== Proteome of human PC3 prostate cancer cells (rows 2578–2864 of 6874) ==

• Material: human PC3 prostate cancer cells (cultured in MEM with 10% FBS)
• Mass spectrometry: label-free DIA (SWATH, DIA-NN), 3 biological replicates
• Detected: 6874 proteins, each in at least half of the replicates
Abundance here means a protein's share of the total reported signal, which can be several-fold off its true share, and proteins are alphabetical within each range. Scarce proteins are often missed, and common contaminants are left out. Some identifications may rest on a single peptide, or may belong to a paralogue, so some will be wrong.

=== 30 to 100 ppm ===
gene,protein
AACS,Acetoacetyl-CoA synthetase
ABI2,Abl interactor 2
ACAD8,"Isobutyryl-CoA dehydrogenase, mitochondrial"
ACAP2,"Arf-GAP with coiled-coil, ANK repeat and PH domain-containing protein 2"
ACBD5,Acyl-CoA-binding domain-containing protein 5
ACYP1,Acylphosphatase-1
AGPAT2,1-acyl-sn-glycerol-3-phosphate acyltransferase beta
AGPAT5,1-acyl-sn-glycerol-3-phosphate acyltransferase epsilon
AGTRAP,Type-1 angiotensin II receptor-associated protein
AKAP1,"A-kinase anchor protein 1, mitochondrial"
AKAP9,A-kinase anchor protein 9
AKT2,RAC-beta serine/threonine-protein kinase
ALAD,Delta-aminolevulinic acid dehydratase
ALDH1B1,"Aldehyde dehydrogenase X, mitochondrial"
ALDH3A1,"Aldehyde dehydrogenase, dimeric NADP-preferring"
ANAPC1,Anaphase-promoting complex subunit 1
ANAPC7,Anaphase-promoting complex subunit 7
ANK3,Ankyrin-3
ANKHD1,Ankyrin repeat and KH domain-containing protein 1
ANLN,Anillin
AP3S1,AP-3 complex subunit sigma-1
APPL1,DCC-interacting protein 13-alpha
ARFGAP3,ADP-ribosylation factor GTPase-activating protein 3
ARHGEF2,Rho guanine nucleotide exchange factor 2
ARID1A,AT-rich interactive domain-containing protein 1A
ARMC1,Armadillo repeat-containing protein 1
ARMC10,Armadillo repeat-containing protein 10
ASAP1,"Arf-GAP with SH3 domain, ANK repeat and PH domain-containing protein 1"
ASL,Argininosuccinate lyase
AUP1,Lipid droplet-regulating VLDL assembly factor AUP1
BAD,Bcl2-associated agonist of cell death
BAG3,BAG family molecular chaperone regulator 3
BAX,Apoptosis regulator BAX
BCAS2,Pre-mRNA-splicing factor SPF27
BMS1,Ribosome biogenesis protein BMS1 homolog
C1D,Nuclear nucleic acid-binding protein C1D
C2CD2,C2 domain-containing protein 2
CA5B,"Carbonic anhydrase 5B, mitochondrial"
CCDC12,Coiled-coil domain-containing protein 12
CCDC124,Coiled-coil domain-containing protein 124
CHML,Rab proteins geranylgeranyltransferase component A 2
CHMP4A,Charged multivesicular body protein 4a
CISD3,"CDGSH iron-sulfur domain-containing protein 3, mitochondrial"
CLPB,Mitochondrial disaggregase
CLPTM1L,Lipid scramblase CLPTM1L
CNOT3,CCR4-NOT transcription complex subunit 3
CNPY3,Protein canopy homolog 3
COIL,Coilin
COPG2,Coatomer subunit gamma-2
COPS7A,COP9 signalosome complex subunit 7a
COPS7B,COP9 signalosome complex subunit 7b
COX7A2L,"Cytochrome c oxidase subunit 7A2-like, mitochondrial"
COX7C,"Cytochrome c oxidase subunit 7C, mitochondrial"
CPSF1,Cleavage and polyadenylation specificity factor subunit 1
CRYL1,Lambda-crystallin homolog
CSNK2A2,Casein kinase II subunit alpha'
CSTF3,Cleavage stimulation factor subunit 3
DDX41,Probable ATP-dependent RNA helicase DDX41
DDX54,ATP-dependent RNA helicase DDX54
DEGS1,Sphingolipid delta(4)-desaturase DES1
DERL2,Derlin-2
DHFR,Dihydrofolate reductase
DIP2B,Disco-interacting protein 2 homolog B
DIS3,Exosome complex exonuclease RRP44
DTX3L,E3 ubiquitin-protein ligase DTX3L
EDC4,Enhancer of mRNA-decapping protein 4
EEA1,Early endosome antigen 1
EFL1,Elongation factor-like GTPase 1
EIF2D,Eukaryotic translation initiation factor 2D
ELMO2,Engulfment and cell motility protein 2
EMC4,ER membrane protein complex subunit 4
EMG1,Ribosomal RNA small subunit methyltransferase NEP1
EML2,Echinoderm microtubule-associated protein-like 2
ERAL1,"GTPase Era, mitochondrial"
ERAP1,Endoplasmic reticulum aminopeptidase 1
ERH,Enhancer of rudimentary homolog
ETFDH,"Electron transfer flavoprotein-ubiquinone oxidoreductase, mitochondrial"
EVPL,Envoplakin
FAM91A1,Protein FAM91A1
FCGRT,IgG receptor FcRn large subunit p51
FITM2,Acyl-coenzyme A diphosphatase FITM2
FOSL1,Fos-related antigen 1
FOXRED1,FAD-dependent oxidoreductase domain-containing protein 1
FUNDC2,FUN14 domain-containing protein 2
GALNT7,N-acetylgalactosaminyltransferase 7
GAMT,Guanidinoacetate N-methyltransferase
GAPVD1,GTPase-activating protein and VPS9 domain-containing protein 1
GATD1,Glutamine amidotransferase-like class 1 domain-containing protein 1
GCLM,Glutamate--cysteine ligase regulatory subunit
GGH,Gamma-glutamyl hydrolase
GHITM,Growth hormone-inducible transmembrane protein
GLT8D1,Glycosyltransferase 8 domain-containing protein 1
GNG12,Guanine nucleotide-binding protein G(I)/G(S)/G(O) subunit gamma-12
GNPAT,Dihydroxyacetone phosphate acyltransferase
GOLGA4,Golgin subfamily A member 4
GOLM1,Golgi membrane protein 1
GPKOW,G-patch domain and KOW motifs-containing protein
GPR89A/GPR89B,Golgi pH regulator A
GTF2B,Transcription initiation factor IIB
HAUS3,HAUS augmin-like complex subunit 3
HAX1,HCLS1-associated protein X-1
HEBP1,Heme-binding protein 1
HECTD1,E3 ubiquitin-protein ligase HECTD1
HNRNPLL,Heterogeneous nuclear ribonucleoprotein L-like
HSDL2,Hydroxysteroid dehydrogenase-like protein 2
HSPA14,Heat shock 70 kDa protein 14
IFI44,Interferon-induced protein 44
IFIT3,Interferon-induced protein with tetratricopeptide repeats 3
IGF2BP3,Insulin-like growth factor 2 mRNA-binding protein 3
IK,Protein Red
IMP4,U3 small nucleolar ribonucleoprotein protein IMP4
ISCU,Iron-sulfur cluster assembly enzyme ISCU
ITCH,E3 ubiquitin-protein ligase Itchy homolog
IWS1,Protein IWS1 homolog
JMJD6,Bifunctional arginine demethylase and lysyl-hydroxylase JMJD6
KDM1A,Lysine-specific histone demethylase 1A
KHDRBS3,"KH domain-containing, RNA-binding, signal transduction-associated protein 3"
KRI1,Protein KRI1 homolog
LACTB,"Serine beta-lactamase-like protein LACTB, mitochondrial"
LARP4,La-related protein 4
LAS1L,Ribosomal biogenesis protein LAS1L
LCMT1,Leucine carboxyl methyltransferase 1
LDLR,Low-density lipoprotein receptor
LIG1,DNA ligase 1
LPCAT3,Lysophospholipid acyltransferase 5
MAIP1,"m-AAA protease-interacting protein 1, mitochondrial"
MAN1A1,"Mannosyl-oligosaccharide 1,2-alpha-mannosidase IA"
MANSC4,MANSC domain-containing protein 4
MAP2K6,Dual specificity mitogen-activated protein kinase kinase 6
MAP2K7,Dual specificity mitogen-activated protein kinase kinase 7
MAP3K2,Mitogen-activated protein kinase kinase kinase 2
MAP4K5,Mitogen-activated protein kinase kinase kinase kinase 5
MARK2,Serine/threonine-protein kinase MARK2
MCCC1,"Methylcrotonoyl-CoA carboxylase subunit alpha, mitochondrial"
MCCC2,"Methylcrotonoyl-CoA carboxylase beta chain, mitochondrial"
MFN2,Mitofusin-2
MIA2,Melanoma inhibitory activity protein 2
MOB4,MOB-like protein phocein
MRE11,Double-strand break repair protein MRE11
MRPL13,Large ribosomal subunit protein uL13m
MRPL14,Large ribosomal subunit protein uL14m
MRPL3,Large ribosomal subunit protein uL3m
MRPL44,Large ribosomal subunit protein mL44
MRPS18A,Large ribosomal subunit protein mL66
MRPS28,Small ribosomal subunit protein bS1m
MRPS31,Small ribosomal subunit protein mS31
MRPS33,Small ribosomal subunit protein mS33
MTX1,Metaxin-1
MVD,Diphosphomevalonate decarboxylase
MYEF2,Myelin expression factor 2
MYO1E,Unconventional myosin-Ie
NCBP1,Nuclear cap-binding protein subunit 1
NCBP2,Nuclear cap-binding protein subunit 2
NEK7,Serine/threonine-protein kinase Nek7
NFU1,"NFU1 iron-sulfur cluster scaffold homolog, mitochondrial"
NMRAL1,NmrA-like family domain-containing protein 1
NOB1,RNA-binding protein NOB1
NOLC1,Nucleolar and coiled-body phosphoprotein 1
NOP16,Nucleolar protein 16
NPEPL1,Probable aminopeptidase NPEPL1
NPLOC4,Nuclear protein localization protein 4 homolog
NT5E,5'-nucleotidase
NUBP1,Cytosolic Fe-S cluster assembly factor NUBP1
NUBP2,Cytosolic Fe-S cluster assembly factor NUBP2
OCRL,Inositol polyphosphate 5-phosphatase OCRL
OPLAH,5-oxoprolinase
OS9,Protein OS-9
PABPN1,Polyadenylate-binding protein 2
PAM16,Mitochondrial import inner membrane translocase subunit TIM16
PARN,Poly(A)-specific ribonuclease PARN
PDE6D,"Retinal rod rhodopsin-sensitive cGMP 3',5'-cyclic phosphodiesterase subunit delta"
PDK1,"[Pyruvate dehydrogenase (acetyl-transferring)] kinase isozyme 1, mitochondrial"
PDPR,"Pyruvate dehydrogenase phosphatase regulatory subunit, mitochondrial"
PDS5A,Sister chromatid cohesion protein PDS5 homolog A
PEX16,Peroxisomal membrane protein PEX16
PFKFB4,"6-phosphofructo-2-kinase/fructose-2,6-bisphosphatase 4"
PHKA1,"Phosphorylase b kinase regulatory subunit alpha, skeletal muscle isoform"
PHLDB2,Pleckstrin homology-like domain family B member 2
PLAT,Tissue-type plasminogen activator
PLCB4,"1-phosphatidylinositol 4,5-bisphosphate phosphodiesterase beta-4"
PLRG1,Pleiotropic regulator 1
PLXNB2,Plexin-B2
PNKP,Bifunctional polynucleotide phosphatase/kinase
POLD2,DNA polymerase delta subunit 2
POLR2A,DNA-directed RNA polymerase II subunit RPB1
PPAN,Suppressor of SWI4 1 homolog
PPIC,Peptidyl-prolyl cis-trans isomerase C
PPIG,Peptidyl-prolyl cis-trans isomerase G
PPP1CC,Serine/threonine-protein phosphatase PP1-gamma catalytic subunit
PPP1R10,Serine/threonine-protein phosphatase 1 regulatory subunit 10
PPP1R21,Protein phosphatase 1 regulatory subunit 21
PPP1R7,Protein phosphatase 1 regulatory subunit 7
PPP3CB,Serine/threonine-protein phosphatase 2B catalytic subunit beta isoform
PPP6R2,Serine/threonine-protein phosphatase 6 regulatory subunit 2
PRIM1,DNA primase small subunit
PRKRA,Interferon-inducible double-stranded RNA-dependent protein kinase activator A
PRPF3,U4/U6 small nuclear ribonucleoprotein Prp3
PRRC2A,Protein PRRC2A
PRXL2B,Prostamide/prostaglandin F synthase
PSEN1,Presenilin-1
PSMB9,Proteasome subunit beta type-9
PTGES2,Prostaglandin E synthase 2
PTPN12,Tyrosine-protein phosphatase non-receptor type 12
PTPRF,Receptor-type tyrosine-protein phosphatase F
PWP2,Periodic tryptophan protein 2 homolog
QKI,KH domain-containing RNA-binding protein QKI
QTRT2,Queuine tRNA-ribosyltransferase accessory subunit 2
RABAC1,Prenylated Rab acceptor protein 1
RAD21,Double-strand-break repair protein rad21 homolog
RAE1,mRNA export factor RAE1
RBM42,RNA-binding protein 42
RCL1,RNA 3'-terminal phosphate cyclase-like protein
RCOR1,REST corepressor 1
RHOT1,Mitochondrial Rho GTPase 1
RHOT2,Mitochondrial Rho GTPase 2
RIDA,2-iminobutanoate/2-iminopropanoate deaminase
RIPK2,Receptor-interacting serine/threonine-protein kinase 2
RPL26L1,Ribosomal protein uL24-like
RRP1,Ribosomal RNA processing protein 1 homolog A
RRP1B,Ribosomal RNA processing protein 1 homolog B
RRP7A,Ribosomal RNA-processing protein 7 homolog A
RUFY1,RUN and FYVE domain-containing protein 1
SART1,U4/U6.U5 tri-snRNP-associated protein 1
SCPEP1,Retinoid-inducible serine carboxypeptidase
SCRN2,Secernin-2
SDSL,Serine dehydratase-like
SEPTIN14P20/SEPTIN14,Putative RNA-binding regulatory peptide
SF3B6,Splicing factor 3B subunit 6
SGSH,N-sulphoglucosamine sulphohydrolase
SKIC2,Superkiller complex protein 2
SLC52A2,"Solute carrier family 52, riboflavin transporter, member 2"
SMARCA4,SWI/SNF-related matrix-associated actin-dependent regulator of chromatin subfamily A member 4
SMARCB1,SWI/SNF-related matrix-associated actin-dependent regulator of chromatin subfamily B member 1
SMC4,Structural maintenance of chromosomes protein 4
SOS1,Son of sevenless homolog 1
SP100,Nuclear autoantigen Sp-100
SQSTM1,Sequestosome-1
SRPK1,SRSF protein kinase 1
STAMBP,STAM-binding protein
STARD7,"StAR-related lipid transfer protein 7, mitochondrial"
STK26,Serine/threonine-protein kinase 26
STRN,Striatin
SUGT1,Protein SGT1 homolog
SULF2,Extracellular sulfatase Sulf-2
SUPT5H,Transcription elongation factor SPT5
SUPV3L1,"ATP-dependent RNA helicase SUPV3L1, mitochondrial"
TAX1BP3,Tax1-binding protein 3
TBC1D17,TBC1 domain family member 17
TBCC,Tubulin-specific chaperone C
TCAF2,TRPM8 channel-associated factor 2
TFB1M,"Dimethyladenosine transferase 1, mitochondrial"
THUMPD1,THUMP domain-containing protein 1
THUMPD3,tRNA (guanine(6)-N(2))-methyltransferase THUMP3
TIMM22,Mitochondrial import inner membrane translocase subunit Tim22
TIMM23,Mitochondrial import inner membrane translocase subunit Tim23
TIMM50,Mitochondrial import inner membrane translocase subunit TIM50
TIMMDC1,"Complex I assembly factor TIMMDC1, mitochondrial"
TMEM11,"Transmembrane protein 11, mitochondrial"
TMEM115,Transmembrane protein 115
TMEM38B,Trimeric intracellular cation channel type B
TMEM41A,Transmembrane protein 41A
TPRKB,EKC/KEOPS complex subunit TPRKB
TRADD,Tumor necrosis factor receptor type 1-associated DEATH domain protein
TRIM9,E3 ubiquitin-protein ligase TRIM9
TRNT1,"CCA tRNA nucleotidyltransferase 1, mitochondrial"
TTLL12,Tubulin--tyrosine ligase-like protein 12
TUBAL3,Tubulin alpha chain-like 3
UAP1L1,UDP-N-acetylhexosamine pyrophosphorylase-like protein 1
UBAP1,Ubiquitin-associated protein 1
UBXN4,UBX domain-containing protein 4
UBXN6,UBX domain-containing protein 6
UGT2B15,UDP-glucuronosyltransferase 2B15
UMPS,Uridine 5'-monophosphate synthase
UQCC1,Ubiquinol-cytochrome c reductase complex assembly factor 1
USP10,Ubiquitin carboxyl-terminal hydrolase 10
USP39,Ubiquitin carboxyl-terminal hydrolase 39
UTP20,Small subunit processome component 20 homolog
VPS28,Vacuolar protein sorting-associated protein 28 homolog
WASHC4,WASH complex subunit 4
WASL,Actin nucleation-promoting factor WASL
WDR26,WD repeat-containing protein 26
WDR44,WD repeat-containing protein 44
YME1L1,ATP-dependent zinc metalloprotease YME1L1
ZC3H15,Zinc finger CCCH domain-containing protein 15
ZFAND1,AN1-type zinc finger protein 1
ZNF598,E3 ubiquitin-protein ligase ZNF598
ZNF638,Zinc finger protein 638